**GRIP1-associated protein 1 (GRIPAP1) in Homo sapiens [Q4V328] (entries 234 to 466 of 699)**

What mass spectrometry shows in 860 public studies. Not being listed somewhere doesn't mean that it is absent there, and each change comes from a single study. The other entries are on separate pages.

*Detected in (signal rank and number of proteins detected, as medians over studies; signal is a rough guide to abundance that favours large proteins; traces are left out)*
* HAP1 cells; no. 2200 of 7100 (10 studies, middle half 1400 to 3800)
* A549 cells; no. 2100 of 6500 (24 studies, middle half 1700 to 3000)
* monocyte-derived mature dendritic cells; no. 1600 of 3900 (1 study)
* HLE-B3 cells; no. 1800 of 4600 (1 study)
* colon mucosa; no. 1800 of 4600 (2 studies, 1000 to 2500)
* MRC-5 cells; no. 1800 of 4700 (2 studies, 1500 to 2100)
* MEL202 R625G-DEG cells; no. 2300 of 7900 (1 study)
* iPSC-derived neurons; no. 2200 of 6800 (6 studies, 1400 to 3000)
* medulloblastoma tumor; no. 2400 of 8300 (1 study)
* blood neutrophils; no. 1700 of 4000 (7 studies, 420 to 2700)
* SK-OV-3 cells; no. 1400 of 2900 (3 studies, 680 to 1700)
* RPMI-8226 cells; no. 2100 of 6200 (2 studies, 1200 to 3000)
* MDA-MB-231 cells; no. 2100 of 6000 (18 studies, middle half 1500 to 2500)
* iPSC-derived midbrain dopaminergic neurons; no. 2200 of 6800 (2 studies, 1500 to 2900)
* ovarian tumor; no. 2300 of 7300 (3 studies, 2200 to 3900)
* olfactory bulb; no. 1400 of 2700 (1 study)
* H4 neuroglioma cells; no. 1600 of 3500 (1 study)
* pancreatic stroma; no. 2000 of 5300 (1 study)
* BJ-5ta cells; no. 2200 of 6400 (1 study)
* Ramos cells; no. 2000 of 5500 (4 studies, 1600 to 2700)
* Hs 578T cells; no. 2000 of 5600 (2 studies, 920 to 3200)
* RS4;11 cells; no. 2100 of 5800 (1 study)
* MFM223 and MDA-MB-231 cells; no. 2300 of 6900 (1 study)
* temporal lobe; no. 1700 of 3800 (1 study)
* Huh7 cells; no. 2400 of 7500 (8 studies, middle half 1800 to 3600)
* ME-1 cells; no. 2100 of 5800 (1 study)
* Caco-2 cells; no. 2300 of 6800 (3 studies, 1100 to 3600)
* retinal pigment epithelium; no. 2300 of 7100 (1 study)
* substantia nigra; no. 2000 of 5000 (2 studies, 1700 to 2300)
* leukemic stem/progenitor cells; no. 2500 of 7800 (1 study)
* pancreatic duct-like organoids; no. 2000 of 5200 (2 studies, 1400 to 2600)
* MM.1S cells; no. 2100 of 5600 (8 studies, middle half 1700 to 2600)
* HEL92.1.7 cells; no. 2100 of 5800 (1 study)
* DAOY cells; no. 2300 of 7000 (1 study)
* parietal cortex; no. 1700 of 3700 (1 study)
* dermal microvascular endothelial cells; no. 2300 of 6700 (2 studies, 1100 to 3600)
* SD-1 cells; no. 2100 of 5700 (1 study)
* granulosa cells; no. 1900 of 4600 (3 studies, 1800 to 2600)
* memory T cells; no. 2100 of 5500 (1 study)
* UPMM2 cells; no. 1600 of 3000 (1 study)
* bronchoalveolar lavage fluid; no. 1900 of 4600 (1 study)
* fibroblasts; no. 2400 of 7000 (4 studies, 1100 to 4700)
* MKL-1 cells (Homo sapiens with Merkel cell polyomavirus); no. 1800 of 3900 (1 study)
* monocyte-derived mature dendritic cells (Homo sapiens with Human alphaherpesvirus 2); no. 1800 of 3900 (1 study)
* H460 cells; no. 2000 of 4800 (2 studies, 600 to 3400)
* lentoid bodies; no. 2700 of 8700 (1 study)
* EOL-1 cells; no. 2200 of 5900 (1 study)
* Flp-In T-REx 293 cells; no. 2600 of 8300 (1 study)
* WaGa cells (Homo sapiens with Merkel cell polyomavirus); no. 1900 of 4200 (1 study)
* OCI-AML5 cells; no. 2200 of 5900 (1 study)
* BT-474 cells; no. 2200 of 5800 (4 studies, 1100 to 3200)
* UT-7 cells; no. 2200 of 5900 (1 study)
* HT-1080 cells; no. 2700 of 8500 (2 studies, 2300 to 3000)
* HEK293 cells; no. 2400 of 7100 (30 studies, middle half 1800 to 3400)
* MDA-MB-231-LM2 cells; no. 2200 of 5600 (1 study)
* kidney; no. 1900 of 4200 (2 studies, 1100 to 2700)
* OCI cells; no. 1600 of 2900 (1 study)
* kidney cortex; no. 2300 of 6200 (1 study)
* pericytes; no. 2300 of 6500 (1 study)
* AMO-1 cells; no. 1800 of 3900 (2 studies, 1000 to 2600)
* THP-1 cells (Homo sapiens with Semliki Forest virus); no. 2000 of 4900 (1 study)
* THP-1 cells; no. 2000 of 4600 (18 studies, middle half 1400 to 2500)
* patient-derived glioblastoma cells; no. 1900 of 4100 (1 study)
* urothelial tumoroids; no. 1800 of 3800 (1 study)
* frontal cortex; no. 1800 of 3900 (4 studies, 450 to 4400)
* induced pluripotent stem cells; no. 2600 of 7800 (13 studies, middle half 2100 to 3800)
* EA.hy926 cells; no. 2600 of 7900 (2 studies, 2400 to 2900)
* Merkel cell carcinoma xenograft tumor (Homo sapiens with Mus musculus); no. 3100 of 11000 (1 study)
* A2780 cells; no. 2500 of 7300 (3 studies, 1500 to 3800)
* cytotrophoblast progenitor cells; no. 1600 of 2900 (1 study)
* pheochromocytoma cells; no. 1800 of 3600 (1 study)
* HT-29 cells; no. 2700 of 8300 (4 studies, 1100 to 3500)
* hepatocytes; no. 2100 of 5100 (3 studies, 2000 to 3500)
* adrenal gland; no. 2500 of 6900 (2 studies, 1900 to 3100)
* lung; no. 2200 of 5300 (6 studies, 1200 to 3300)
* MOLM-13 cells; no. 2600 of 7600 (2 studies, 1900 to 3300)
* dentate gyrus; no. 2100 of 4900 (1 study)
* valve interstitial cells; no. 2600 of 7600 (1 study)
* OECM-1 cells; no. 2500 of 6700 (1 study)
* Caco-2 cells (Homo sapiens with Severe acute respiratory syndrome coronavirus 2); no. 2200 of 5200 (3 studies, 1500 to 3600)
* MV4-11 cells; no. 2500 of 7000 (4 studies, 1900 to 2900)
* QBI-293 cells; no. 2500 of 7000 (1 study)
* SET-2 cells; no. 2300 of 5900 (1 study)
* A375 cells; no. 2400 of 6100 (11 studies, middle half 1800 to 2900)
* astrocytes; no. 2300 of 5600 (1 study)
* colorectal cancer organoids; no. 2400 of 6300 (2 studies, 1200 to 3600)
* esophagus; no. 2100 of 4600 (4 studies, 1300 to 3100)
* VCaP cells; no. 2600 of 7100 (1 study)
* UPMD2 cells; no. 1700 of 3200 (1 study)
* NCI-H660 cells; no. 3000 of 9500 (1 study)
* mature monocyte-derived dendritic cells (Homo sapiens with human herpesvirus 2); no. 1900 of 3800 (1 study)
* OPM-2 cells; no. 2800 of 8100 (1 study)
* skin organoid epidermis; no. 2600 of 7100 (1 study)
* intestine; no. 1600 of 2600 (1 study)
* PLB-985 cells; no. 2400 of 5900 (1 study)
* MEG-01 cells; no. 2600 of 7300 (2 studies, 2200 to 3100)
* skin fibroblasts; no. 2000 of 4100 (4 studies, 770 to 3900)
* KG-1 cells; no. 2400 of 6000 (1 study)
* pancreatic cancer cells; no. 2500 of 6300 (3 studies, 1400 to 3800)
* transplanted colon organoids; no. 2100 of 4700 (1 study)
* coronary artery endothelial cells; no. 2200 of 4700 (3 studies, 1900 to 3300)
* SW480 cells; no. 2600 of 6900 (7 studies, 1400 to 3700)
* SW480 and SW620 cells; no. 1900 of 3700 (1 study)
* bone marrow mesenchymal stromal cells; no. 2400 of 5800 (1 study)
* pancreas; no. 2500 of 6200 (3 studies, 1700 to 3500)
* Capan-2 cells; no. 2200 of 4900 (1 study)
* CD8+ T cells; no. 1700 of 2900 (1 study)
* HEK293A cells; no. 2100 of 4400 (1 study)
* peripheral blood leukocytes; no. 2000 of 4100 (1 study)
* paraganglioma; no. 1900 of 3500 (1 study)
* LS174T cells; no. 2500 of 6000 (1 study)
* bone marrow leukemic blasts; no. 1500 of 2200 (1 study)
* mobilized peripheral blood CD34+ cells; no. 2900 of 8300 (1 study)
* H4 cells; no. 2300 of 5100 (1 study)
* HUVEC; no. 2800 of 7500 (4 studies, 1900 to 3700)
* vertebra; no. 2400 of 5700 (1 study)
* Panc 10.05 cells; no. 2400 of 5500 (1 study)
* skull; no. 2300 of 5100 (1 study)
* SNU-387 cells; no. 2600 of 6300 (2 studies, 2400 to 2700)
* Huh-7 Lunet cells; no. 1700 of 2700 (1 study)
* U251 cells; no. 2400 of 5400 (3 studies, 1900 to 2800)
* colon; no. 2200 of 4400 (5 studies, 1400 to 3000)
* iPSC-derived myoblasts; no. 2500 of 5700 (1 study)
* OCI-AML3 cells; no. 2300 of 5100 (2 studies, 1800 to 2800)
* AC16 cells (Homo sapiens with Severe acute respiratory syndrome coronavirus 2); no. 2100 of 4400 (1 study)
* HL-60 cells; no. 2400 of 5500 (4 studies, 1700 to 2800)
* RT-112 cells; no. 1600 of 2600 (1 study)
* RPTEC/TERT1 cells; no. 2100 of 4000 (1 study)
* bronchial epithelial cells; no. 2400 of 5500 (1 study)
* SK-MEL-147 cells; no. 2900 of 8000 (1 study)
* glioblastoma tumor; no. 1800 of 3100 (1 study)
* liver; no. 2300 of 4900 (11 studies, middle half 1800 to 3200)
* SKOV3-IP1 cells; no. 2600 of 6300 (1 study)
* PC-3 cells; no. 2700 of 6900 (7 studies, 1800 to 4500)
* melanoma; no. 2800 of 7400 (2 studies, 1700 to 4000)
* AML cells; no. 2600 of 6000 (3 studies, 2400 to 2800)
* stem cell-derived islets; no. 2300 of 4700 (1 study)
* PNT1A cells; no. 2400 of 5300 (1 study)
* ERα-CALUX cells; no. 2300 of 4700 (1 study)
* dermal lymphatic endothelial cells; no. 2300 of 4600 (1 study)
* occipital cortex; no. 2100 of 3800 (1 study)
* subcutaneous adipose tissue; no. 2100 of 3900 (2 studies, 1400 to 2900)
* dental pulp stem cells; no. 2200 of 4400 (1 study)
* SNU-C5 cells (Homo sapiens with Escherichia coli); no. 3200 of 9100 (1 study)
* ARPE-19 cells; no. 2700 of 6600 (2 studies, 2200 to 3300)
* cancer-associated fibroblasts; no. 2800 of 6700 (2 studies, 1600 to 3900)
* thyroid gland; no. 2200 of 4100 (2 studies, 1500 to 2900)
* A-498 cells; no. 2900 of 7400 (1 study)
* A549 cells (Homo sapiens with Human adenovirus C serotype 5); no. 2500 of 5600 (1 study)
* iPSC-derived macrophages; no. 2300 of 4500 (4 studies, 1800 to 2900)
* MIA PaCa-2 cells; no. 2700 of 6100 (8 studies, middle half 2100 to 3100)
* AsPC-1 cells; no. 2800 of 6700 (1 study)
* KG-1a cells; no. 2600 of 6000 (1 study)
* A549 cells (Homo sapiens with Influenza A virus); no. 2900 of 7100 (4 studies, 2500 to 3300)
* T cells; no. 2200 of 4200 (4 studies, 400 to 2500)
* mature monocyte-derived dendritic cells; no. 2100 of 3800 (1 study)
* breast tumor; no. 2300 of 4500 (4 studies, 1600 to 2500)
* iPSC-derived astrocytes; no. 2800 of 6900 (3 studies, 2600 to 2900)
* cultured cancer cells; no. 3100 of 8300 (1 study)
* PSN1 cells; no. 3200 of 8900 (1 study)
* CD8+ CAR-T cells; no. 2800 of 6400 (1 study)
* brainstem organoids; no. 1900 of 3000 (1 study)
* bone marrow stromal stem cells; no. 2100 of 3700 (1 study)
* pelvis; no. 2600 of 5400 (1 study)
* peripheral blood AML blasts; no. 2600 of 5500 (1 study)
* SK-N-BE(2) cells; no. 2800 of 6600 (2 studies, 2800 to 2900)
* SNU-C5 cells; no. 3100 of 8000 (1 study)
* HEK293T cells; no. 2800 of 6300 (28 studies, middle half 1800 to 3800)
* SEM cells; no. 3200 of 8100 (1 study)
* bronchial epithelial cells (Homo sapiens with Severe acute respiratory syndrome-related coronavirus); no. 2600 of 5400 (1 study)
* choroid plexus organoids; no. 2800 of 6300 (1 study)
* KM12C cells; no. 2900 of 6800 (1 study)
* LP-1 cells; no. 3200 of 8100 (1 study)
* RCC4 cells; no. 2800 of 6300 (1 study)
* naive T cells; no. 2600 of 5400 (1 study)
* intrahepatic cholangiocarcinoma cell lines; no. 1800 of 2700 (1 study)
* prostate tumor orthograft (Homo sapiens with Mus musculus); no. 1900 of 3000 (1 study)
* DU145 cells; no. 2800 of 6200 (2 studies, 1500 to 4100)
* adipose tissue mast cells; no. 2000 of 3000 (1 study)
* SiHa cells (Homo sapiens with Human papillomavirus type 16); no. 2300 of 3900 (1 study)
* differentiated neural progenitor cells; no. 2800 of 5900 (1 study)
* organotypic epidermis; no. 3000 of 6700 (1 study)
* chronic lymphocytic leukemia cells; no. 2200 of 3600 (2 studies, 1700 to 2600)
* T-REx-293 cells; no. 3000 of 7100 (2 studies, 2500 to 3600)
* peripheral blood leukemia cells; no. 2700 of 5600 (3 studies, 2700 to 3000)
* synovial fibroblasts; no. 2800 of 6000 (1 study)
* THP-1 cells (Homo sapiens with Mycobacterium marinum); no. 2000 of 3100 (1 study)
* LOUCY cells; no. 2200 of 3600 (1 study)
* Huh7 cells (Homo sapiens with Severe acute respiratory syndrome coronavirus 2); no. 2800 of 5900 (2 studies, 2100 to 3500)
* urothelial tumor cells; no. 2200 of 3700 (1 study)
* Calu-3 cells (Homo sapiens with Severe acute respiratory syndrome coronavirus 2); no. 3100 of 7400 (3 studies, 1400 to 3200)
* SUP-T1 cells; no. 2000 of 3100 (1 study)
* A431/CCKBR cells; no. 2200 of 3500 (1 study)
* CD4+CCR6+ T cells; no. 2600 of 5000 (1 study)
* SK-N-BE(2)-C cells; no. 2500 of 4700 (1 study)
* ileum; no. 2200 of 3500 (1 study)
* endothelial colony forming cells; no. 3400 of 8300 (1 study)
* placenta barrier model; no. 3100 of 7000 (1 study)
* HCT116 cells; no. 3000 of 6500 (18 studies, middle half 2500 to 3600)
* keratinocytes; no. 2400 of 4300 (3 studies, 2100 to 3200)
* A549 cells (Homo sapiens with Influenza B virus); no. 2700 of 5300 (1 study)
* teratoma; no. 2200 of 3400 (1 study)
* EBC-1 cells; no. 2600 of 5000 (2 studies, 1500 to 3700)
* right atrium; no. 2700 of 5200 (2 studies, 2300 to 3000)
* skin; no. 2300 of 3700 (5 studies, 1600 to 2900)
* CD8+ T cell clones; no. 2000 of 2800 (1 study)
* MUTZ-3 cells; no. 2400 of 4200 (1 study)
* 22Rv1 cells; no. 2900 of 6000 (5 studies, 1500 to 3100)
* hCMEC/D3 cells; no. 2800 of 5500 (2 studies, 1800 to 3700)
* pancreatic islets; no. 2500 of 4700 (3 studies, 1100 to 2600)
* aortic smooth muscle cells; no. 2700 of 5300 (1 study)
* LX-2 cells; no. 3200 of 7300 (2 studies, 2400 to 3900)
* enteroids; no. 3000 of 6300 (1 study)
* Purkinje cells; no. 2200 of 3400 (1 study)
* ovarian carcinoma; no. 2500 of 4400 (1 study)
* HFF-1 cells; no. 3200 of 7200 (2 studies)
* CD4+ CAR-T cells; no. 2700 of 5100 (1 study)
* KM12SM cells; no. 3100 of 6700 (1 study)
* neural stem cells; no. 3500 of 8400 (2 studies, 3400 to 3500)
* cholangiocytes; no. 3300 of 7500 (1 study)
* gingival fibroblasts (Homo sapiens with Human alphaherpesvirus 1); no. 2700 of 5200 (1 study)
* WPMY-1 cells; no. 2100 of 3100 (1 study)
* pelvis bone marrow; no. 2800 of 5500 (1 study)
* colon cancer cells; no. 3000 of 6100 (1 study)
* gastric cancer cell lines; no. 3300 of 7500 (1 study)
* vertebra bone marrow; no. 2800 of 5400 (1 study)
* patient-derived tumoroids; no. 3100 of 6600 (1 study)
* iPSC-derived cardiomyocyte differentiation culture; no. 2500 of 4400 (1 study)
* DLD-1 cells; no. 2900 of 5600 (6 studies, 2100 to 3800)
* SW1463 cells; no. 3600 of 8600 (1 study)
* HepG2 cells; no. 3200 of 6700 (17 studies, middle half 2400 to 3700)
* bronchial epithelial cells (Homo sapiens with Severe acute respiratory syndrome coronavirus 2); no. 2800 of 5400 (1 study)
* naive pluripotent stem cells; no. 2500 of 4300 (1 study)